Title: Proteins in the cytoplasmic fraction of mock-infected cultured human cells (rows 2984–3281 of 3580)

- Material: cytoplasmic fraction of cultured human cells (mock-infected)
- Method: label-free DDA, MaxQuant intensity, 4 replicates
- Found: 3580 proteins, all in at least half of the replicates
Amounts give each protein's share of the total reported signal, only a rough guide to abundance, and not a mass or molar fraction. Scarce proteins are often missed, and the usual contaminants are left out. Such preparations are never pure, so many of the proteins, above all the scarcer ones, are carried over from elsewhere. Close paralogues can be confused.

rank	gene	amount (ppm)	detected_in
2984	DCUN1D1	9.3	4/4
2985	LNPK	9.2	4/4
2986	C9orf78	9.2	4/4
2987	MKLN1	9.2	4/4
2988	NIPBL	9.2	4/4
2989	TOLLIP	9.1	4/4
2990	MARK1	9.1	4/4
2991	TBC1D5	9.1	4/4
2992	QTRT1	9.1	4/4
2993	EXOSC7	9.1	3/4
2994	GTF3C3	9	4/4
2995	STX18	9	4/4
2996	MAD1L1	9	4/4
2997	SWAP70	9	4/4
2998	GNE	9	4/4
2999	MKRN2	8.9	4/4
3000	RAB34	8.9	4/4
3001	CHRAC1	8.9	4/4
3002	PARVA	8.9	4/4
3003	RUFY1/RUFY2/RUFY3	8.9	4/4
3004	S100A10	8.9	4/4
3005	RACGAP1	8.9	4/4
3006	UTP18	8.9	4/4
3007	STEEP1	8.9	3/4
3008	ZC3H18	8.8	4/4
3009	SRC	8.8	4/4
3010	SRSF4	8.8	3/4
3011	ZFP91	8.8	4/4
3012	ATG5	8.8	4/4
3013	SEPTIN8	8.7	4/4
3014	SAP18	8.7	3/4
3015	FAM3C	8.7	2/4
3016	ACAA1	8.7	4/4
3017	CWC15	8.7	4/4
3018	THOC5	8.6	3/4
3019	BRCC3	8.6	4/4
3020	MAP7D1	8.6	4/4
3021	PLK1	8.6	3/4
3022	GEMIN7	8.6	4/4
3023	AGO2	8.6	4/4
3024	EIF4E2	8.6	4/4
3025	DAD1	8.6	4/4
3026	USP13	8.5	4/4
3027	SMARCD1	8.5	4/4
3028	ADNP	8.5	4/4
3029	TRIM65	8.5	4/4
3030	POLB	8.4	3/4
3031	LAMTOR2	8.4	3/4
3032	VPS50	8.4	4/4
3033	FASTKD2	8.4	4/4
3034	TOE1	8.4	4/4
3035	PTPN9	8.4	4/4
3036	POLR3E	8.4	3/4
3037	NIBAN1	8.3	4/4
3038	STXBP2	8.3	4/4
3039	PEX14	8.3	4/4
3040	KIF3A	8.3	4/4
3041	FOXK2	8.3	3/4
3042	PIH1D1	8.3	4/4
3043	LLPH	8.3	4/4
3044	FIP1L1	8.3	4/4
3045	TRMT5	8.3	4/4
3046	VPS26B	8.3	3/4
3047	THG1L	8.3	4/4
3048	TBCC	8.2	3/4
3049	BCKDK	8.2	3/4
3050	GCA	8.2	4/4
3051	NAGK	8.2	4/4
3052	LRRFIP2	8.1	4/4
3053	POLR2L	8.1	3/4
3054	RBM28	8.1	3/4
3055	SKP2	8.1	4/4
3056	METTL15	8.1	4/4
3057	BAZ1B	8.1	4/4
3058	RBM15	8	3/4
3059	ESF1	7.9	4/4
3060	INTS14	7.9	3/4
3061	NOP56	7.9	4/4
3062	PHKG2	7.9	4/4
3063	RNF138	7.9	4/4
3064	PTGFRN	7.8	4/4
3065	NFYC	7.8	4/4
3066	ARHGEF12	7.8	4/4
3067	CD276	7.8	4/4
3068	RRP15	7.8	4/4
3069	BAK1	7.7	4/4
3070	NR2C2AP	7.7	4/4
3071	HSPA13	7.7	4/4
3072	SATB2	7.7	4/4
3073	DBR1	7.6	4/4
3074	KCT2	7.6	4/4
3075	CELF2	7.6	3/4
3076	RBBP5	7.6	3/4
3077	MTFP1	7.6	4/4
3078	MNAT1	7.5	4/4
3079	B3GAT3	7.5	4/4
3080	EXOSC8	7.5	4/4
3081	LZIC	7.5	4/4
3082	ECD	7.5	4/4
3083	PREPL	7.5	4/4
3084	GOLGA3	7.5	4/4
3085	CDS2	7.4	3/4
3086	CHAF1A	7.4	3/4
3087	SUN2	7.4	4/4
3088	ISY1	7.4	4/4
3089	KBTBD6/KBTBD7	7.4	3/4
3090	UTP3	7.4	3/4
3091	WDR3	7.4	4/4
3092	DNAJB12	7.4	4/4
3093	KIAA2013	7.3	4/4
3094	SPDL1	7.3	4/4
3095	PHIP	7.3	4/4
3096	RAD51	7.3	3/4
3097	TBL2	7.2	3/4
3098	COA7	7.2	3/4
3099	FAIM	7.2	4/4
3100	PIGT	7.2	3/4
3101	FAM241B	7.2	4/4
3102	ALG6	7.2	4/4
3103	UBE2G2	7.1	4/4
3104	ATXN3	7.1	4/4
3105	ANKRD28	7.1	3/4
3106	RING1	7.1	4/4
3107	WDR62	7.1	4/4
3108	XPO4	7.1	4/4
3109	LIN28B	7.1	4/4
3110	OSBPL9	7	3/4
3111	RFTN1	7	4/4
3112	EXOSC5	7	4/4
3113	USP47	7	3/4
3114	PPP2R5E	7	3/4
3115	PROCR	7	4/4
3116	MIA2	7	3/4
3117	SUGP2	7	4/4
3118	RETREG3	7	4/4
3119	NFKBIB	6.9	4/4
3120	MINPP1	6.9	3/4
3121	RTL8A/RTL8B/RTL8C	6.9	4/4
3122	BICD2	6.9	4/4
3123	ANKRD17	6.9	4/4
3124	AAMDC	6.9	4/4
3125	BORCS6	6.9	4/4
3126	EEF2K	6.9	4/4
3127	CAMK1D	6.9	4/4
3128	COG6	6.9	4/4
3129	DENND10/DENND10P1	6.8	4/4
3130	MRPS11	6.8	3/4
3131	XPO6	6.8	4/4
3132	TSPYL1	6.8	3/4
3133	PURB	6.8	4/4
3134	FBXO17	6.8	4/4
3135	DCTD	6.8	4/4
3136	TOMM20	6.8	2/4
3137	CDK12	6.8	4/4
3138	LPCAT2	6.8	3/4
3139	PRUNE1	6.7	3/4
3140	BRAT1	6.7	4/4
3141	LEMD2	6.7	4/4
3142	ADGRE5	6.7	3/4
3143	ERI1	6.7	3/4
3144	BPNT2	6.7	3/4
3145	DAGLB	6.7	4/4
3146	PTPN23	6.7	4/4
3147	TTC19	6.7	3/4
3148	CRMP1	6.7	3/4
3149	NOL11	6.6	3/4
3150	GPD1L	6.6	3/4
3151	SAAL1	6.6	4/4
3152	MYO18A	6.6	3/4
3153	KAT7	6.6	4/4
3154	NR3C1	6.6	4/4
3155	GABPB1	6.6	4/4
3156	RFK	6.6	4/4
3157	LRRC57	6.5	4/4
3158	HSD17B11	6.5	3/4
3159	RBFOX2	6.5	4/4
3160	SEC61G	6.5	4/4
3161	RRM2B	6.5	4/4
3162	FKBP15	6.5	4/4
3163	ZCCHC3	6.4	4/4
3164	EPS8	6.4	4/4
3165	TAX1BP3	6.4	3/4
3166	PWP2	6.4	4/4
3167	ARFGAP3	6.4	4/4
3168	TBC1D24	6.3	4/4
3169	HIKESHI	6.3	3/4
3170	SLC44A1	6.3	4/4
3171	THOC6	6.3	4/4
3172	PIK3R4	6.3	3/4
3173	RWDD1	6.3	4/4
3174	ZMYM4	6.3	3/4
3175	GCFC2	6.3	4/4
3176	NUSAP1	6.2	3/4
3177	MPRIP	6.2	4/4
3178	YLPM1	6.2	4/4
3179	GPATCH8	6.2	4/4
3180	GALE	6.2	3/4
3181	XPNPEP3	6.2	4/4
3182	WDR55	6.2	4/4
3183	ARL8B	6.2	4/4
3184	POGZ	6.2	3/4
3185	ITGA2	6.2	4/4
3186	AQR	6.2	4/4
3187	HPF1	6.1	4/4
3188	PNISR	6.1	4/4
3189	YIF1A	6.1	4/4
3190	IKBKB	6.1	4/4
3191	TOX4	6.1	4/4
3192	MRPL34	6	4/4
3193	KIFC1	6	4/4
3194	LSM1	6	4/4
3195	PPFIBP1	6	4/4
3196	SETD1A	6	4/4
3197	PHKB	6	3/4
3198	RPAP1	5.9	3/4
3199	SMARCA2	5.9	4/4
3200	NSUN4	5.9	4/4
3201	HERC5	5.9	3/4
3202	NUP35	5.9	3/4
3203	RFT1	5.9	4/4
3204	BRD4	5.9	4/4
3205	MRPS6	5.8	4/4
3206	CAMK2G	5.8	4/4
3207	CDKN2AIP	5.8	3/4
3208	DDX27	5.8	4/4
3209	CCNK	5.8	4/4
3210	EIF4ENIF1	5.8	3/4
3211	EXOC8	5.8	4/4
3212	DLG3	5.8	4/4
3213	BRD8	5.8	4/4
3214	PIR	5.7	4/4
3215	CCDC93	5.7	4/4
3216	ITGA5	5.7	4/4
3217	KRI1	5.7	4/4
3218	JMY	5.7	3/4
3219	SH3BGRL3	5.6	4/4
3220	USP48	5.6	4/4
3221	NFYB	5.6	4/4
3222	CDC40	5.6	2/4
3223	TEX10	5.6	4/4
3224	NKRF	5.6	4/4
3225	DDX49	5.6	4/4
3226	TPX2	5.6	4/4
3227	ERO1B	5.5	3/4
3228	SPATS2	5.5	3/4
3229	GMDS	5.5	2/4
3230	RPUSD2	5.5	4/4
3231	SLX9	5.5	4/4
3232	COQ5	5.5	4/4
3233	TXN2	5.5	2/4
3234	BLOC1S1	5.5	3/4
3235	NRP1	5.4	4/4
3236	NUP160	5.4	4/4
3237	UBE2Z	5.4	4/4
3238	ACTMAP	5.4	4/4
3239	DIDO1	5.4	4/4
3240	BAZ2A	5.3	4/4
3241	RBP1	5.3	4/4
3242	TERF2	5.3	4/4
3243	EXOC6	5.3	4/4
3244	RAD18	5.3	4/4
3245	NAA16	5.3	4/4
3246	AURKB	5.2	4/4
3247	CDC26	5.2	4/4
3248	WASL	5.2	4/4
3249	PEF1	5.2	4/4
3250	DERA	5.2	4/4
3251	DHX57	5.1	4/4
3252	WDR6	5.1	3/4
3253	OSTC	5.1	4/4
3254	SELENBP1	5.1	3/4
3255	NOP16	5.1	3/4
3256	LDAH	5.1	4/4
3257	NXF1	5	4/4
3258	GYG1	5	3/4
3259	AHCTF1	5	4/4
3260	RRAS2/RRAS	5	4/4
3261	TRIM24	5	4/4
3262	PAXBP1	5	3/4
3263	DCAF13	5	4/4
3264	WDR75	5	4/4
3265	MEAF6	5	3/4
3266	RRP1	5	2/4
3267	ANAPC5	5	4/4
3268	TAF6	5	3/4
3269	CGGBP1	5	3/4
3270	MED20	5	3/4
3271	HMG20A	4.9	3/4
3272	PUM3	4.9	4/4
3273	RAD51AP1	4.9	4/4
3274	TBC1D9B	4.9	4/4
3275	SUZ12	4.8	4/4
3276	ATF7	4.8	4/4
3277	ZNF346	4.8	4/4
3278	BCL7C	4.8	3/4
3279	DPF2	4.8	3/4
3280	TDP1	4.8	3/4
3281	TMEM209	4.8	4/4